# Bovine lens cortex soluble proteins: outer region 2 versus inner cortex

Bovine lens cortex was dissected by laser capture microdissection into zones set using a dye penetration experiment that marks an extracellular diffusion barrier between fiber cells. The soluble fractions of the second outer zone and the inner cortex are compared here. Deeper fibers are older and lose their organelles as they mature.

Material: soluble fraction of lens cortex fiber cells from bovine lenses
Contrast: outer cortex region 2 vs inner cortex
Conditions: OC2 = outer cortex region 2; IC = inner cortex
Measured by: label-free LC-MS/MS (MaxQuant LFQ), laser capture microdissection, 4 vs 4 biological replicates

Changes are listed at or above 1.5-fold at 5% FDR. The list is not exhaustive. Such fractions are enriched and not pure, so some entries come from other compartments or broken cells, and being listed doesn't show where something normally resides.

Of 509 proteins tested, 62 were higher and 15 lower in “OC2” than in “IC”.

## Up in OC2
AHNAK nucleoprotein (AHNAK) [A0A3Q1NE82]: 210×, 4/4 agree; Protein S100-A10 (S100A10) [P60902]: 30×, 4/4 agree; Tudor domain-containing protein 7 (TDRD7) [A6QLE1]: 10×, 4/4 agree; Periplakin (PPL) [F1N2K8]: 9.4×, 3/3 agree; Heat shock factor-binding protein 1 (HSBP1) [Q3ZC22]: 7.3×, 3/3 agree; STIP1 homology and U-box containing protein 1 (STUB1) [E1B7G3]: 7.1×, 2/2 agree; Tubulin beta-4A chain (TUBB4A) [Q3ZBU7]: 5.1×, 4/4 agree; Histone H3.3 (H3-3A/H3-5) [Q5E9F8]: 4.3×, 2/2 agree; Neural cell adhesion molecule 1 (NCAM1) [P31836]: 4.1×, 4/4 agree; Uncharacterized protein (LSAMP) [A0A3Q1MYV4]: 3.7×, 3/3 agree; Eukaryotic translation initiation factor 5A-1 (EIF5A) [Q6EWQ7]: 3.6×, 4/4 agree; Tubulin beta-5 chain (TUBB5) [Q2KJD0]: 3.4×, 4/4 agree; Isopentenyl-diphosphate Delta-isomerase 1 (IDI1) [Q1LZ95]: 3.3×, 2/2 agree; 15 kDa phosphoprotein enriched in astrocytes (PEA15) [Q0VCY8]: 3.1×, 4/4 agree; Calcyphosin (CAPS) [Q0VCC0]: 3.1×, 4/4 agree; Eukaryotic translation initiation factor 4C (EIF1AX) [Q32LC3]: 3×, 4/4 agree; Heterogeneous nuclear ribonucleoprotein F (HNRNPF) [Q5E9J1]: 3×, 3/3 agree; Thymosin beta-4 (TMSB4) [P62326]: 3×, 4/4 agree; Microtubule-associated protein 4 (MAP4) [P36225]: 2.9×, 4/4 agree; Tubulin beta-4B chain (TUBB4B) [Q3MHM5]: 2.8×, 4/4 agree; RNA transcription, translation and transport factor protein (RTRAF) [Q3T0S7]: 2.7×, 4/4 agree; Heat shock cognate 71 kDa protein (HSPA8) [P19120]: 2.7×, 4/4 agree; Tubulin beta-2B chain (TUBB2B) [Q6B856]: 2.6×, 4/4 agree.
Calmodulin (CALM) [P62157]: 2.6×, 4/4 agree; Vimentin (VIM) [P48616]: 2.4×, 4/4 agree; Periaxin (PRX) [E1BM58]: 2.3×, 4/4 agree; Adipogenesis regulatory factor (ADIRF) [A0A3Q1LUU1]: 2.3×, 4/4 agree; Dematin (DMTN) [Q08DM1]: 2.3×, 4/4 agree; Eukaryotic peptide chain release factor subunit 1 (ETF1) [Q0VCX5]: 2.3×, 4/4 agree; CHMP4B protein (CHMP4B) [Q08E32]: 2.2×, 4/4 agree; Cortactin (CTTN) [Q1RMR3]: 2.2×, 4/4 agree; cAMP-dependent protein kinase type I-alpha regulatory subunit (PRKAR1A) [P00514]: 2.1×, 4/4 agree; Neuronal cell adhesion molecule (NRCAM) [A0A3Q1MBI4]: 2.1×, 4/4 agree; Fibroblast growth factor 1 (FGF1) [P03968]: 2.1×, 2/2 agree; Eukaryotic translation initiation factor 5 (EIF5) [F1N0F7]: 2.1×, 4/4 agree; Histone-binding protein RBBP7 (RBBP7/RBBP4) [Q3SWX8]: 2×, 4/4 agree; Annexin A2 (ANXA2) [P04272]: 2×, 4/4 agree; Nexilin F-actin binding protein (NEXN) [E1BDF0]: 2×, 4/4 agree; Actin binding LIM protein 1 (ABLIM1) [F1MI97]: 1.9×, 4/4 agree; Uncharacterized protein (CDV3) [E1BEM3]: 1.9×, 4/4 agree; Heterogeneous nuclear ribonucleoprotein K (HNRNPK) [Q3T0D0]: 1.9×, 4/4 agree; Microtubule-associated protein RP/EB family member 1 (MAPRE1) [Q3ZBD9]: 1.9×, 4/4 agree; Heat shock 70 kDa protein 1A (HSPA1A/HSPA1B) [Q27975]: 1.8×, 4/4 agree; Protein S100 (S100A11) [A0A3Q1MFC3]: 1.8×, 3/3 agree; ANK_REP_REGION domain-containing protein (A0A3Q1MJH6): 1.8×, 4/4 agree; 14-3-3 protein theta (YWHAQ) [Q3SZI4]: 1.7×, 4/4 agree.
Erythrocyte membrane protein band 4.1 like 2 (EPB41L2) [A0A3Q1LWK1]: 1.7×, 4/4 agree; Small ribosomal subunit protein uS2 (RPSA) [P26452]: 1.7×, 4/4 agree; Calpastatin (CAST) [P20811]: 1.7×, 4/4 agree; Tight junction protein 1 (TJP1) [F1N2D3]: 1.6×, 4/4 agree; Elongation factor 1-alpha 1 (EEF1A1) [P68103]: 1.6×, 4/4 agree; Profilin-2 (PFN2) [Q09430]: 1.6×, 4/4 agree; Peptidyl-prolyl cis-trans isomerase FKBP3 (FKBP3) [P26884]: 1.6×, 2/2 agree; Plectin (PLEC) [A0A3Q1MRS3]: 1.6×, 4/4 agree; Ankyrin 2 (ANK2) [F1MQL2]: 1.6×, 4/4 agree; Ezrin (EZR) [P31976]: 1.6×, 4/4 agree; Protein FAM114A2 (FAM114A1) [A0A3Q1NHI6]: 1.5×, 4/4 agree; Cysteine and glycine-rich protein 1 (CSRP1) [Q3MHY1]: 1.5×, 4/4 agree; Protein 4.1 (EPB41) [Q9N179]: 1.5×, 4/4 agree; Calcipressin-2 (RCAN2) [Q3ZC15]: 1.5×, 4/4 agree.

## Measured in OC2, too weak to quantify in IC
ATP synthase F(1) complex catalytic subunit beta, mitochondrial (ATP5F1B) [P00829]: 4/4 replicates; ATP synthase F(1) complex subunit alpha, mitochondrial (ATP5F1A) [P19483]: 4/4 replicates.

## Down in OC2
Lens fiber membrane intrinsic protein (LIM2) [P20274]: 2.2×, 4/4 agree; Gamma-crystallin D (CRYGD) [P08209]: 1.9×, 4/4 agree; Cyclin-G1 (CCNG1) [Q5E9I1]: 1.9×, 3/3 agree; Glutathione S-transferase 3, mitochondrial (MGST3) [Q3T100]: 1.8×, 3/3 agree; Ras-related protein Rab-6B (RAB6B) [A6QR46]: 1.8×, 4/4 agree; Protein-L-isoaspartate(D-aspartate) O-methyltransferase (PCMT1) [P15246]: 1.6×, 4/4 agree; Gamma-crystallin B (CRYGB/CRYGA) [P02526]: 1.6×, 4/4 agree; Actin related protein 1A (ACTR1A) [F2Z4F0]: 1.6×, 4/4 agree; Proteasome subunit beta type-5 (PSMB5) [Q32KL2]: 1.6×, 4/4 agree; Aspartate aminotransferase, cytoplasmic (GOT1) [P33097]: 1.6×, 4/4 agree; Tubulin-specific chaperone A (TBCA) [P48427]: 1.6×, 4/4 agree.
Lengsin, lens protein with glutamine synthetase domain (LGSN) [F1MZE0]: 1.6×, 4/4 agree; ATP-dependent 6-phosphofructokinase, liver type (PFKL) [A1A4J1]: 1.5×, 4/4 agree; Heat shock protein beta-1 (HSPB1) [Q3T149]: 1.5×, 4/4 agree; T-complex protein 1 subunit gamma (CCT3) [Q3T0K2]: 1.5×, 4/4 agree.

The outer zone has much more AHNAK, its partner S100A10 and periplakin, and mitochondrial ATP synthase subunits are detected only there, consistent with organelles persisting in less mature fibers. Increases in the inner cortex are small and include gamma-crystallins D and B, LIM2 and lengsin.